Triton-insoluble, SDS-solubilised protein fraction of primary human aortic endothelial cells given control siRNA

Primary human aortic endothelial cells transfected with a control siRNA were lysed in a buffer containing 0.5% Triton X-100 and centrifuged. The pellet that resisted the detergent was dissolved in 1% SDS and analysed. The study treats this fraction as protein aggregates, but the method also collects chromatin, cytoskeleton and detergent-resistant membranes.

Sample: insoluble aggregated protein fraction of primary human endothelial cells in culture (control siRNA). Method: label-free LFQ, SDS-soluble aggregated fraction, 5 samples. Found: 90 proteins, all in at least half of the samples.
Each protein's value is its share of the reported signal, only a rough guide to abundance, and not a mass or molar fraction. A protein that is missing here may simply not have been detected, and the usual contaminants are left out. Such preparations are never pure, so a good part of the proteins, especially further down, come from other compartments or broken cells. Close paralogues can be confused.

1. H4C1, Histone H4 [13%, usual location: nucleus and chromosome]
2. MYH9, Myosin-9 [12%, usual location: cytoplasm and cytoskeleton]
3. H2AC14/H2AC12/H2AJ/…, Histone H2A type 1-J [8.9%, usual location: nucleus and chromosome]
4. H3-7/H3-5/H3C15/…, Histone H3-7 [6.7%, usual location: nucleus and chromosome]
5. ATP5F1B, ATP synthase F(1) complex subunit beta, mitochondrial [5.7%, usual location: mitochondrion]
6. H2BC14/H2BC15/H2BC9/…, Histone H2B type 1-M [5.3%, usual location: nucleus and chromosome]
7. ATP5F1A, ATP synthase F(1) complex subunit alpha, mitochondrial [4.7%, usual location: mitochondrion and cell membrane]
8. ACTG1, Actin, cytoplasmic 2 [4.6%, usual location: cytoplasm and cytoskeleton]
9. ANXA2/ANXA2P2, Annexin A2 [3.4%, usual location: secreted and extracellular space]
10. SLC25A6/SLC25A4/SLC25A5, ADP/ATP translocase 3 [2.2%, usual location: mitochondrion and membrane]
11. PHB1, Prohibitin 1 [1.8%, usual location: mitochondrion and nucleus]
12. MYL12A/MYL12B, Myosin regulatory light chain 12A [1.8%]
13. CKAP4, Cytoskeleton-associated protein 4 [1.8%, usual location: endoplasmic reticulum and cell membrane]
14. MSN, Moesin [1.7%, usual location: cell membrane and cytoplasm]
15. RPN1, Dolichyl-diphosphooligosaccharide--protein glycosyltransferase subunit 1 [1.3%, usual location: endoplasmic reticulum and melanosome]
16. MYL6, Myosin light polypeptide 6 [0.97%]
17. ENG, Endoglin [0.95%, usual location: cell membrane]
18. SLC25A3, Solute carrier family 25 member 3 [0.92%, usual location: mitochondrion]
19. FN1, Fibronectin [0.89%, usual location: secreted and extracellular space]
20. VIM, Vimentin [0.86%, usual location: cytoplasm and cytoskeleton]
21. PHB2, Prohibitin-2 [0.84%, usual location: mitochondrion and cytoplasm]
22. MT-CO2, Cytochrome c oxidase subunit 2 [0.78%, usual location: mitochondrion]
23. ATP1A1/ATP1A3/ATP1A2, Sodium/potassium-transporting ATPase subunit alpha-1 [0.76%, usual location: cell membrane and basolateral cell membrane]
24. TUBB4B/TUBB8, Tubulin beta-4B chain [0.68%, usual location: cytoplasm and cytoskeleton]
25. GNAI2, Guanine nucleotide-binding protein G(i) subunit alpha-2 [0.67%, usual location: cytoplasm and cytoskeleton]
26. MYOF, Myoferlin [0.6%, usual location: cell membrane and nucleus]
27. VDAC1, Non-selective voltage-gated ion channel VDAC1 [0.6%, usual location: mitochondrion and cell membrane]
28. FLNA, Filamin-A [0.59%, usual location: cytoplasm and cell cortex]
29. LMNA, Prelamin-A/C [0.59%, usual location: nucleus and nucleoplasm]
30. RPL13, Large ribosomal subunit protein eL13 [0.55%, usual location: cytoplasm]
31. ITGA5, Integrin alpha-5 [0.54%, usual location: cell membrane and cell junction]
32. COX4I1, Cytochrome c oxidase subunit 4 isoform 1, mitochondrial [0.44%, usual location: mitochondrion]
33. RPN2, Dolichyl-diphosphooligosaccharide--protein glycosyltransferase subunit 2 [0.44%, usual location: endoplasmic reticulum]
34. PPIB, Peptidyl-prolyl cis-trans isomerase B [0.44%, usual location: virion and endoplasmic reticulum]
35. CANX, Calnexin [0.42%, usual location: endoplasmic reticulum and mitochondrion]
36. PECAM1, Platelet endothelial cell adhesion molecule [0.4%, usual location: cell membrane and membrane raft]
37. THBS1, Thrombospondin-1 [0.4%, usual location: secreted and cell surface]
38. NDUFS3, NADH dehydrogenase [ubiquinone] iron-sulfur protein 3, mitochondrial [0.39%, usual location: mitochondrion]
39. TGM2, Protein-glutamine gamma-glutamyltransferase 2 [0.35%, usual location: cytoplasm and cytosol]
40. UQCRFS1/UQCRFS1P1, Cytochrome b-c1 complex subunit Rieske, mitochondrial [0.33%, usual location: mitochondrion]
41. STOM, Stomatin [0.33%, usual location: cell membrane and cytoplasm]
42. DDOST, Dolichyl-diphosphooligosaccharide--protein glycosyltransferase 48 kDa subunit [0.3%, usual location: endoplasmic reticulum]
43. RPS3, Small ribosomal subunit protein uS3 [0.29%, usual location: cytoplasm and nucleus]
44. VDAC2, Non-selective voltage-gated ion channel VDAC2 [0.28%, usual location: mitochondrion and membrane]
45. SFXN3, Sideroflexin-3 [0.25%, usual location: mitochondrion]
46. TARS1, Threonine--tRNA ligase 1, cytoplasmic [0.24%, usual location: cytoplasm]
47. RPL18, Large ribosomal subunit protein eL18 [0.22%, usual location: cytoplasm and cytosol]
48. DAD1, Dolichyl-diphosphooligosaccharide--protein glycosyltransferase subunit DAD1 [0.22%, usual location: endoplasmic reticulum]
49. EHD4, EH domain-containing protein 4 [0.22%, usual location: early endosome membrane and recycling endosome membrane]
50. RAB6A, Ras-related protein Rab-6A [0.21%, usual location: Golgi and cytoplasmic vesicle]
51. RPS9, Small ribosomal subunit protein uS4 [0.21%, usual location: cytoplasm and nucleus]
52. MCAM, Cell surface glycoprotein MUC18 [0.2%, usual location: membrane]
53. PTBP1, Polypyrimidine tract-binding protein 1 [0.19%, usual location: nucleus]
54. ANPEP, Aminopeptidase N [0.19%, usual location: cell membrane]
55. RPL6, Large ribosomal subunit protein eL6 [0.19%, usual location: cytoplasm and cytosol]
56. HSP90AB1, Heat shock protein HSP 90-beta [0.19%, usual location: cytoplasm and melanosome]
57. UQCRC1, Cytochrome b-c1 complex subunit 1, mitochondrial [0.19%, usual location: mitochondrion]
58. RPSA, Small ribosomal subunit protein uS2 [0.19%, usual location: cell membrane and cytoplasm]
59. ALDOA, Fructose-bisphosphate aldolase A [0.18%, usual location: cytoplasm and myofibril]
60. EEF1G, Elongation factor 1-gamma [0.17%]
61. GNB2/GNB4, Guanine nucleotide-binding protein G(I)/G(S)/G(T) subunit beta-2 [0.16%, usual location: cytoplasm and perinuclear region]
62. ATAD3A/ATAD3B, ATPase family AAA domain-containing protein 3A [0.16%, usual location: mitochondrion]
63. NDUFS1, NADH-ubiquinone oxidoreductase 75 kDa subunit, mitochondrial [0.15%, usual location: mitochondrion]
64. COLGALT1, Procollagen galactosyltransferase 1 [0.14%, usual location: endoplasmic reticulum]
65. MYH10, Myosin-10 [0.14%, usual location: cell projection and lamellipodium]
66. IMMT, MICOS complex subunit MIC60 [0.14%, usual location: mitochondrion]
67. NDUFV2, NADH dehydrogenase [ubiquinone] flavoprotein 2, mitochondrial [0.14%, usual location: mitochondrion]
68. RPS13, Small ribosomal subunit protein uS15 [0.14%, usual location: cytoplasm and nucleus]
69. ANXA1, Annexin A1 [0.14%, usual location: nucleus and cytoplasm]
70. TUBA1B, Tubulin alpha-1B chain [0.12%, usual location: cytoplasm and cytoskeleton]
71. HSP90B1, Endoplasmin [0.12%, usual location: endoplasmic reticulum and sarcoplasmic reticulum lumen]
72. UQCRC2, Cytochrome b-c1 complex subunit 2, mitochondrial [0.12%, usual location: mitochondrion]
73. CAVIN1, Caveolae-associated protein 1 [0.11%, usual location: membrane and caveola]
74. SDCBP, Syntenin-1 [0.11%, usual location: cell junction and focal adhesion]
75. ATP5F1C, ATP synthase F(1) complex subunit gamma, mitochondrial [0.1%, usual location: mitochondrion]
76. HADHA, Trifunctional enzyme subunit alpha, mitochondrial [0.1%, usual location: mitochondrion]
77. PGRMC2, Membrane-associated progesterone receptor component 2 [0.099%, usual location: membrane and nucleus]
78. STOML2, Stomatin-like protein 2, mitochondrial [0.078%, usual location: cell membrane and mitochondrion]
79. EMC1, ER membrane protein complex subunit 1 [0.073%, usual location: endoplasmic reticulum]
80. RPL31, Large ribosomal subunit protein eL31 [0.07%, usual location: cytoplasm]
81. ATP2A2, Sarcoplasmic/endoplasmic reticulum calcium ATPase 2 [0.066%, usual location: endoplasmic reticulum and sarcoplasmic reticulum membrane]
82. EHD1, EH domain-containing protein 1 [0.062%, usual location: recycling endosome membrane and early endosome membrane]
83. RACK1, Small ribosomal subunit protein RACK1 [0.059%, usual location: cell membrane and cytoplasm]
84. COL4A2, Collagen alpha-2(IV) chain [0.054%, usual location: secreted and extracellular space]
85. SDHA, Succinate dehydrogenase [ubiquinone] flavoprotein subunit, mitochondrial [0.053%, usual location: mitochondrion]
86. CLTC, Clathrin heavy chain 1 [0.053%, usual location: cytoplasmic vesicle membrane and membrane]
87. HSPA5, Endoplasmic reticulum chaperone BiP [0.042%, usual location: endoplasmic reticulum and melanosome]
88. SURF4, Surfeit locus protein 4 [0.036%, usual location: endoplasmic reticulum and Golgi]
89. GLIPR2, Golgi-associated plant pathogenesis-related protein 1 [0.035%, usual location: Golgi]
90. RRAS2, Ras-related protein R-Ras2 [0.034%, usual location: cell membrane and Golgi]

Core histones rank at the top, which shows that chromatin ends up in this pellet. Non-muscle myosin-9 and actin are also prominent. Mitochondrial inner-membrane proteins (ATP synthase subunits, ADP/ATP translocases, prohibitins) and ER glycosylation machinery are abundant too, so this fraction is a crude insoluble pellet rather than purified misfolded aggregates. Endothelial surface proteins such as endoglin and PECAM1 are present.